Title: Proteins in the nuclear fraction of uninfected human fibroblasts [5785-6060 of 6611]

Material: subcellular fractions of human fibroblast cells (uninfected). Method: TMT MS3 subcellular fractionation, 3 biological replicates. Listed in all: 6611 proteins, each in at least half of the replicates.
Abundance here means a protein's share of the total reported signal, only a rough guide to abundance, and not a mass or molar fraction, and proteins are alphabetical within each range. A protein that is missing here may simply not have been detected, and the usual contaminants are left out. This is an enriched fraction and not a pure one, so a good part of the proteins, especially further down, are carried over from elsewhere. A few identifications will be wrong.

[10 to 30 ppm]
- ACTR1B – Beta-centractin [P42025]
- ACYP1 – Acylphosphatase-1 [P07311]
- ADCY3 – Adenylate cyclase type 3 [O60266]
- ADISSP – Adipose-secreted signaling protein [Q9GZN8]
- AEBP2 – Zinc finger protein AEBP2 [Q6ZN18]
- AHRR – Aryl hydrocarbon receptor repressor [A9YTQ3]
- AJUBA – LIM domain-containing protein ajuba [Q96IF1]
- ALKBH8 – tRNA (carboxymethyluridine(34)-5-O)-methyltransferase ALKBH8 [Q96BT7]
- ANGPTL2 – Angiopoietin-related protein 2 [Q9UKU9]
- ANKIB1 – Ankyrin repeat and IBR domain-containing protein 1 [Q9P2G1]
- ANKRD26 – Ankyrin repeat domain-containing protein 26 [Q9UPS8]
- ANKRD54 – Ankyrin repeat domain-containing protein 54 [Q6NXT1]
- ANTKMT – Adenine nucleotide translocase lysine N-methyltransferase [Q9BQD7]
- AP4B1 – AP-4 complex subunit beta-1 [Q9Y6B7]
- APBB1 – Amyloid beta precursor protein binding family B member 1 [O00213]
- APOBEC3C – DNA dC->dU-editing enzyme APOBEC-3C [Q9NRW3]
- ARHGAP39 – Rho GTPase-activating protein 39 [Q9C0H5]
- ARL6IP6 – ADP-ribosylation factor-like protein 6-interacting protein 6 [Q8N6S5]
- ARPP19 – cAMP-regulated phosphoprotein 19 [P56211]
- ASB3 – Ankyrin repeat and SOCS box protein 3 [Q9Y575]
- ATP10D – Phospholipid-transporting ATPase VD [Q9P241]
- ATP6V1G1 – V-type proton ATPase subunit G 1 [O75348]
- ATPAF2 – ATP synthase mitochondrial F1 complex assembly factor 2 [Q8N5M1]
- ATXN3 – Ataxin-3 [P54252]
- BDH1 – D-beta-hydroxybutyrate dehydrogenase, mitochondrial [Q02338]
- BID – BH3-interacting domain death agonist [P55957]
- BOD1 – Biorientation of chromosomes in cell division protein 1 [Q96IK1]
- BORCS5 – BLOC-1-related complex subunit 5 [Q969J3]
- BRAF – Serine/threonine-protein kinase B-raf [P15056]
- BRCA2 – Breast cancer type 2 susceptibility protein [P51587]
- BTBD1 – BTB/POZ domain-containing protein 1 [Q9H0C5]
- BTG3 – Protein BTG3 [Q14201]
- CAMKK2 – Calcium/calmodulin-dependent protein kinase kinase 2 [Q96RR4]
- CCDC127 – Coiled-coil domain-containing protein 127 [Q96BQ5]
- CCDC43 – Coiled-coil domain-containing protein 43 [Q96MW1]
- CCM2 – Cerebral cavernous malformations 2 protein [Q9BSQ5]
- CCNY – Cyclin-Y [Q8ND76]
- CDC25C – M-phase inducer phosphatase 3 [P30307]
- CDKN1A – Cyclin-dependent kinase inhibitor 1 [P38936]
- CDYL2 – Chromodomain Y-like protein 2 [Q8N8U2]
- CFAP410 – Cilia- and flagella-associated protein 410 [O43822]
- CHM – Rab proteins geranylgeranyltransferase component A 1 [P24386]
- CHST12 – Carbohydrate sulfotransferase 12 [Q9NRB3]
- CIAO2B – Cytosolic iron-sulfur assembly component 2B [Q9Y3D0]
- CINP – Cyclin-dependent kinase 2-interacting protein [Q9BW66]
- CMIP – C-Maf-inducing protein [Q8IY22]
- CMTR2 – Cap-specific mRNA (nucleoside-2'-O-)-methyltransferase 2 [Q8IYT2]
- COMMD5 – COMM domain-containing protein 5 [Q9GZQ3]
- COX18 – Cytochrome c oxidase assembly protein COX18, mitochondrial [Q8N8Q8]
- COX20 – Cytochrome c oxidase assembly protein COX20, mitochondrial [Q5RI15]
- CSNK1D – Casein kinase I isoform delta [P48730]
- CUEDC1 – CUE domain-containing protein 1 [Q9NWM3]
- CYBA – Cytochrome b-245 light chain [P13498]
- CYBC1 – Cytochrome b-245 chaperone 1 [Q9BQA9]
- CYP4V2 – Cytochrome P450 4V2 [Q6ZWL3]
- DERL1 – Derlin-1 [Q9BUN8]
- DNAJC15 – DnaJ homolog subfamily C member 15 [Q9Y5T4]
- DNMT3A – DNA (cytosine-5)-methyltransferase 3A [Q9Y6K1]
- DONSON – Protein downstream neighbor of Son [Q9NYP3]
- DUS1L – tRNA-dihydrouridine(16/17) synthase [NAD(P)(+)]-like [Q6P1R4]
- EAF1 – ELL-associated factor 1 [Q96JC9]
- EIF2AK3 – Eukaryotic translation initiation factor 2-alpha kinase 3 [Q9NZJ5]
- ELAVL4 – ELAV-like protein 4 [P26378]
- ELOVL5 – Very long chain fatty acid elongase 5 [Q9NYP7]
- EMILIN2 – EMILIN-2 [Q9BXX0]
- ENTPD6 – Ectonucleoside triphosphate diphosphohydrolase 6 [O75354]
- ENTR1 – Endosome-associated-trafficking regulator 1 [Q96C92]
- EPB41L1 – Band 4.1-like protein 1 [Q9H4G0]
- EPC2 – Enhancer of polycomb homolog 2 [Q52LR7]
- ETS2 – Protein C-ets-2 [P15036]
- EZH1 – Histone-lysine N-methyltransferase EZH1 [Q92800]
- FAIM – Fas apoptotic inhibitory molecule 1 [Q9NVQ4]
- FAM3A – Protein FAM3A [P98173]
- FAT3 – Protocadherin Fat 3 [Q8TDW7]
- FHIP2B – FHF complex subunit HOOK-interacting protein 2B [Q86V87]
- FKRP – Ribitol 5-phosphate transferase FKRP [Q9H9S5]
- FZD2 – Frizzled-2 [Q14332]
- GABPB2 – GA-binding protein subunit beta-2 [Q8TAK5]
- GAMT – Guanidinoacetate N-methyltransferase [Q14353]
- GDE1 – Glycerophosphodiester phosphodiesterase 1 [Q9NZC3]
- GEMIN2 – Gem-associated protein 2 [O14893]
- GFER – FAD-linked sulfhydryl oxidase ALR [P55789]
- GGA3 – ADP-ribosylation factor-binding protein GGA3 [Q9NZ52]
- GNG2 – Guanine nucleotide-binding protein G(I)/G(S)/G(O) subunit gamma-2 [P59768]
- GNPTAB – N-acetylglucosamine-1-phosphotransferase subunits alpha/beta [Q3T906]
- GOLPH3L – Golgi phosphoprotein 3-like [Q9H4A5]
- GOLT1B – Vesicle transport protein GOT1B [Q9Y3E0]
- GON7 – EKC/KEOPS complex subunit GON7 [Q9BXV9]
- GPAM – Glycerol-3-phosphate acyltransferase 1, mitochondrial [Q9HCL2]
- GPD1L – Glycerol-3-phosphate dehydrogenase 1-like protein [Q8N335]
- HIKESHI – Protein Hikeshi [Q53FT3]
- HRH1 – Histamine H1 receptor [P35367]
- HSPA1L – Heat shock 70 kDa protein 1-like [P34931]
- IER3IP1 – Immediate early response 3-interacting protein 1 [Q9Y5U9]
- IFT22 – Intraflagellar transport protein 22 homolog [Q9H7X7]
- IGFBP6 – Insulin-like growth factor-binding protein 6 [P24592]
- IGSF8 – Immunoglobulin superfamily member 8 [Q969P0]
- IKBKE – Inhibitor of nuclear factor kappa-B kinase subunit epsilon [Q14164]
- IMPACT – Protein IMPACT [Q9P2X3]
- INO80D – INO80 complex subunit D [Q53TQ3]
- INPP1 – Inositol polyphosphate 1-phosphatase [P49441]
- IPO13 – Importin-13 [O94829]
- IQSEC2 – IQ motif and SEC7 domain-containing protein 2 [Q5JU85]
- ISCA1 – Iron-sulfur cluster assembly 1 homolog, mitochondrial [Q9BUE6]
- ITM2B – Integral membrane protein 2B [Q9Y287]
- KAZN – Kazrin [Q674X7]
- KBTBD2 – Kelch repeat and BTB domain-containing protein 2 [Q8IY47]
- KBTBD4 – Kelch repeat and BTB domain-containing protein 4 [Q9NVX7]
- KDM3A – Lysine-specific demethylase 3A [Q9Y4C1]
- KDM4A – Lysine-specific demethylase 4A [O75164]
- KIAA1191 – Putative monooxygenase p33MONOX [Q96A73]
- KIF3C – Kinesin-like protein KIF3C [O14782]
- KIFAP3 – Kinesin-associated protein 3 [Q92845]
- KLHL11 – Kelch-like protein 11 [Q9NVR0]
- L1RE1 – LINE-1 retrotransposable element ORF1 protein [Q9UN81]
- LAMTOR3 – Ragulator complex protein LAMTOR3 [Q9UHA4]
- LATS2 – Serine/threonine-protein kinase LATS2 [Q9NRM7]
- LIN7A – Protein lin-7 homolog A [O14910]
- LRIG2 – Leucine-rich repeats and immunoglobulin-like domains protein 2 [O94898]
- LRR1 – Leucine-rich repeat protein 1 [Q96L50]
- LTBP4 – Latent-transforming growth factor beta-binding protein 4 [Q8N2S1]
- LZTS1 – Leucine zipper putative tumor suppressor 1 [Q9Y250]
- MAML1 – Mastermind-like protein 1 [Q92585]
- MANBA – Beta-mannosidase [O00462]
- MAP2K4 – Dual specificity mitogen-activated protein kinase kinase 4 [P45985]
- MAP3K2 – Mitogen-activated protein kinase kinase kinase 2 [Q9Y2U5]
- MAPKBP1 – Mitogen-activated protein kinase-binding protein 1 [O60336]
- MARK4 – MAP/microtubule affinity-regulating kinase 4 [Q96L34]
- MARVELD1 – MARVEL domain-containing protein 1 [Q9BSK0]
- MDP1 – Magnesium-dependent phosphatase 1 [Q86V88]
- MID2 – Probable E3 ubiquitin-protein ligase MID2 [Q9UJV3]
- MIEF1 – Mitochondrial dynamics protein MIEF1 [Q9NQG6]
- MIEN1 – Migration and invasion enhancer 1 [Q9BRT3]
- MIER2 – Mesoderm induction early response protein 2 [Q8N344]
- MKRN1 – E3 ubiquitin-protein ligase makorin-1 [Q9UHC7]
- MMADHC – Cobalamin trafficking protein CblD [Q9H3L0]
- MPP2 – MAGUK p55 subfamily member 2 [Q14168]
- NAA38 – N-alpha-acetyltransferase 38, NatC auxiliary subunit [Q9BRA0]
- NANP – N-acylneuraminate-9-phosphatase [Q8TBE9]
- NBEAL1 – Neurobeachin-like protein 1 [Q6ZS30]
- NDUFAF3 – NADH dehydrogenase [ubiquinone] 1 alpha subcomplex assembly factor 3 [Q9BU61]
- NEK1 – Serine/threonine-protein kinase Nek1 [Q96PY6]
- NFYB – Nuclear transcription factor Y subunit beta [P25208]
- NHSL1 – NHS-like protein 1 [Q5SYE7]
- NIT1 – Deaminated glutathione amidase [Q86X76]
- NKIRAS2 – NF-kappa-B inhibitor-interacting Ras-like protein 2 [Q9NYR9]
- NOPCHAP1 – NOP protein chaperone 1 [Q8N5I9]
- NR4A3 – Nuclear receptor subfamily 4 group A member 3 [Q92570]
- NRBP2 – Nuclear receptor-binding protein 2 [Q9NSY0]
- NUDT16 – U8 snoRNA-decapping enzyme [Q96DE0]
- OARD1 – ADP-ribose glycohydrolase OARD1 [Q9Y530]
- OSBPL10 – Oxysterol-binding protein-related protein 10 [Q9BXB5]
- OTULIN – Ubiquitin thioesterase otulin [Q96BN8]
- OXSM – 3-oxoacyl-[acyl-carrier-protein] synthase, mitochondrial [Q9NWU1]
- PAAF1 – Proteasomal ATPase-associated factor 1 [Q9BRP4]
- PARS2 – Probable proline--tRNA ligase, mitochondrial [Q7L3T8]
- PCYOX1L – Prenylcysteine oxidase 1-like [Q8NBM8]
- PDCD1LG2 – Programmed cell death 1 ligand 2 [Q9BQ51]
- PDXP – Chronophin [Q96GD0]
- PECR – Peroxisomal trans-2-enoyl-CoA reductase [Q9BY49]
- PHAF1 – Phagosome assembly factor 1 [Q9BSU1]
- PHF12 – PHD finger protein 12 [Q96QT6]
- PIGA – Phosphatidylinositol N-acetylglucosaminyltransferase subunit A [P37287]
- PIK3CB – Phosphatidylinositol 4,5-bisphosphate 3-kinase catalytic subunit beta isoform [P42338]
- PITPNM1 – Membrane-associated phosphatidylinositol transfer protein 1 [O00562]
- PLSCR3 – Phospholipid scramblase 3 [Q9NRY6]
- PLXNA3 – Plexin-A3 [P51805]
- PMAIP1 – Phorbol-12-myristate-13-acetate-induced protein 1 [Q13794]
- PMVK – Phosphomevalonate kinase [Q15126]
- POLI – DNA polymerase iota [Q9UNA4]
- POLR2M – DNA-directed RNA polymerase II subunit GRINL1A [P0CAP2]
- POLR3K – DNA-directed RNA polymerase III subunit RPC10 [Q9Y2Y1]
- POMP – Proteasome maturation protein [Q9Y244]
- PPL – Periplakin [O60437]
- PPTC7 – Protein phosphatase PTC7 homolog [Q8NI37]
- PRKCE – Protein kinase C epsilon type [Q02156]
- PRKCI – Protein kinase C iota type [P41743]
- PRKD2 – Serine/threonine-protein kinase D2 [Q9BZL6]
- PRMT9 – Protein arginine N-methyltransferase 9 [Q6P2P2]
- PRR14L – Protein PRR14L [Q5THK1]
- PRR16 – Protein Largen [Q569H4]
- PRR5L – Proline-rich protein 5-like [Q6MZQ0]
- PSTPIP2 – Proline-serine-threonine phosphatase-interacting protein 2 [Q9H939]
- PTP4A2 – Protein tyrosine phosphatase type IVA 2 [Q12974]
- RAB27B – Ras-related protein Rab-27B [O00194]
- RAB43 – Ras-related protein Rab-43 [Q86YS6]
- RABAC1 – Prenylated Rab acceptor protein 1 [Q9UI14]
- RBX1 – E3 ubiquitin-protein ligase RBX1 [P62877]
- RGS12 – Regulator of G-protein signaling 12 [O14924]
- RGS19 – Regulator of G-protein signaling 19 [P49795]
- RLIM – E3 ubiquitin-protein ligase RLIM [Q9NVW2]
- RNF126 – E3 ubiquitin-protein ligase RNF126 [Q9BV68]
- RNF14 – E3 ubiquitin-protein ligase RNF14 [Q9UBS8]
- RPL22L1 – Ribosomal protein eL22-like [Q6P5R6]
- RPS6KA1 – Ribosomal protein S6 kinase alpha-1 [Q15418]
- RTN2 – Reticulon-2 [O75298]
- SC5D – Lathosterol oxidase [O75845]
- SCAMP2 – Secretory carrier-associated membrane protein 2 [O15127]
- SELENOK – Selenoprotein K [Q9Y6D0]
- SEMA4C – Semaphorin-4C [Q9C0C4]
- SFN – 14-3-3 protein sigma [P31947]
- SH3BP5L – SH3 domain-binding protein 5-like [Q7L8J4]
- SHKBP1 – SH3KBP1-binding protein 1 [Q8TBC3]
- SIK3 – Serine/threonine-protein kinase SIK3 [Q9Y2K2]
- SIRT2 – NAD-dependent protein deacetylase sirtuin-2 [Q8IXJ6]
- SLC25A46 – Mitochondrial outer membrane protein SLC25A46 [Q96AG3]
- SLC2A3 – Solute carrier family 2, facilitated glucose transporter member 3 [P11169]
- SLC35E1 – Solute carrier family 35 member E1 [Q96K37]
- SLC39A7 – Zinc transporter SLC39A7 [Q92504]
- SLC7A2 – Cationic amino acid transporter 2 [P52569]
- SLC9A6 – Sodium/hydrogen exchanger 6 [Q92581]
- SLIT3 – Slit homolog 3 protein [O75094]
- SNRK – SNF-related serine/threonine-protein kinase [Q9NRH2]
- SNUPN – Snurportin-1 [O95149]
- SOX13 – Transcription factor SOX-13 [Q9UN79]
- SPG21 – Maspardin [Q9NZD8]
- SPICE1 – Spindle and centriole-associated protein 1 [Q8N0Z3]
- SPIRE1 – Protein spire homolog 1 [Q08AE8]
- SREBF2 – Sterol regulatory element-binding protein 2 [Q12772]
- SSH3 – Protein phosphatase Slingshot homolog 3 [Q8TE77]
- SSX2IP – Afadin- and alpha-actinin-binding protein [Q9Y2D8]
- STOML1 – Stomatin-like protein 1 [Q9UBI4]
- SUFU – Suppressor of fused homolog [Q9UMX1]
- SVEP1 – Sushi, von Willebrand factor type A, EGF and pentraxin domain-containing protein 1 [Q4LDE5]
- SZRD1 – SUZ RNA-binding domain-containing [Q7Z422]
- TAF12 – Transcription initiation factor TFIID subunit 12 [Q16514]
- TBC1D1 – TBC1 domain family member 1 [Q86TI0]
- TBCEL – Tubulin-specific chaperone cofactor E-like protein [Q5QJ74]
- TBX5 – T-box transcription factor TBX5 [Q99593]
- TENT4A – Terminal nucleotidyltransferase 4A [Q5XG87]
- THNSL1 – Threonine synthase-like 1 [Q8IYQ7]
- TK2 – Thymidine kinase 2, mitochondrial [O00142]
- TMED1 – Transmembrane emp24 domain-containing protein 1 [Q13445]
- TMEM200A – Transmembrane protein 200A [Q86VY9]
- TMEM259 – Membralin [Q4ZIN3]
- TMEM51 – Transmembrane protein 51 [Q9NW97]
- TNFRSF10B – Tumor necrosis factor receptor superfamily member 10B [O14763]
- TNFRSF12A – Tumor necrosis factor receptor superfamily member 12A [Q9NP84]
- TNK2 – Activated CDC42 kinase 1 [Q07912]
- TNRC6C – Trinucleotide repeat-containing gene 6C protein [Q9HCJ0]
- TPRG1L – Tumor protein p63-regulated gene 1-like protein [Q5T0D9]
- TRADD – Tumor necrosis factor receptor type 1-associated DEATH domain protein [Q15628]
- TRAF1 – TNF receptor-associated factor 1 [Q13077]
- TRAPPC13 – Trafficking protein particle complex subunit 13 [A5PLN9]
- TRIM41 – E3 ubiquitin-protein ligase TRIM41 [Q8WV44]
- TRO – Trophinin [Q12816]
- TSEN54 – tRNA-splicing endonuclease subunit Sen54 [Q7Z6J9]
- TSPAN31 – Tetraspanin-31 [Q12999]
- TTC7B – Tetratricopeptide repeat protein 7B [Q86TV6]
- TTN – Titin [Q8WZ42]
- TTYH3 – Protein tweety homolog 3 [Q9C0H2]
- UBAP1 – Ubiquitin-associated protein 1 [Q9NZ09]
- UBXN8 – UBX domain-containing protein 8 [O00124]
- UCK1 – Uridine-cytidine kinase 1 [Q9HA47]
- USP9Y – Ubiquitin carboxyl-terminal hydrolase 9Y [O00507]
- UXT – Protein UXT [Q9UBK9]
- VAMP3 – Vesicle-associated membrane protein 3 [Q15836]
- VPS13B – Intermembrane lipid transfer protein VPS13B [Q7Z7G8]
- VPS54 – Vacuolar protein sorting-associated protein 54 [Q9P1Q0]
- WDR62 – WD repeat-containing protein 62 [O43379]
- WDR91 – WD repeat-containing protein 91 [A4D1P6]
- WWC3 – Protein WWC3 [Q9ULE0]
- XIAP – E3 ubiquitin-protein ligase XIAP [P98170]
- XPA – DNA repair protein complementing XP-A cells [P23025]
- YIPF4 – Protein YIPF4 [Q9BSR8]
- YRDC – Threonylcarbamoyl-AMP synthase [Q86U90]
- ZDHHC20 – Palmitoyltransferase ZDHHC20 [Q5W0Z9]
- ZDHHC3 – Palmitoyltransferase ZDHHC3 [Q9NYG2]
- ZFAND3 – AN1-type zinc finger protein 3 [Q9H8U3]
- ZFAND6 – AN1-type zinc finger protein 6 [Q6FIF0]
- ZFYVE19 – Abscission/NoCut checkpoint regulator [Q96K21]
- ZFYVE26 – Zinc finger FYVE domain-containing protein 26 [Q68DK2]
- ZFYVE27 – Protrudin [Q5T4F4]
- ZHX2 – Zinc fingers and homeoboxes protein 2 [Q9Y6X8]
- ZNG1A – Zinc-regulated GTPase metalloprotein activator 1A [Q9BRT8]
- ZYG11B – Protein zyg-11 homolog B [Q9C0D3]